## HMGA1, High mobility group A1b, Gallus gallus

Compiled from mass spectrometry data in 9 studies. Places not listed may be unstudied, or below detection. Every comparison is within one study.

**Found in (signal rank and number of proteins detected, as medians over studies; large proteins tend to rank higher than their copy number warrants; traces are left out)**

- bursa of Fabricius (Gallus gallus with Reticuloendotheliosis virus) — #930 of 5600 (1 study)
- chondrogenic micromass culture — #1100 of 5900 (1 study)
- embryonic fibroblasts — #1200 of 2300 (1 study)
- DT40 cells — #2000 of 5100 (2 studies, 1600 to 2400)
- midbrain — #3100 of 5800 (1 study)
- brain — #3600 of 6300 (1 study)

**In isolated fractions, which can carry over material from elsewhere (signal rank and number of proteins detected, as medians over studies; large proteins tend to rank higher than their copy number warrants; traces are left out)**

- DT40 cells, chromatin — #910 of 4200 (1 study)

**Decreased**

- chondrogenic micromass cultures from chicken embryonic limb bud chondroprogenitor cells | day 15 vs day 1 of chondrogenic culture | 8.9x (n=3)

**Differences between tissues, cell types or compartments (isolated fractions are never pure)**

- Gallus gallus embryo cells | migrasomes (collagen) vs cell body | 3.6x lower (n=3)
- Gallus gallus embryo cells | migrasomes (trypsin) vs cell body | 4x lower (n=2)

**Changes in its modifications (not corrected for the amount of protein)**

- S2+S9 phosphorylation (Q6W8X3): chicken embryos (blastoderm) | 4 h incubation at 37.8 °C vs diapause | 1.8x higher (n=3)
- S88+S91+S92 phosphorylation (Q6W8X3): chicken embryos (blastoderm) | diapause (cold storage at 16 °C for about a week) vs fresh | 1.3x higher (n=3)
- S92 phosphorylation (Q6W8X3): chicken embryos (blastoderm) | 4 h incubation at 37.8 °C vs diapause | 1.3x lower (n=3)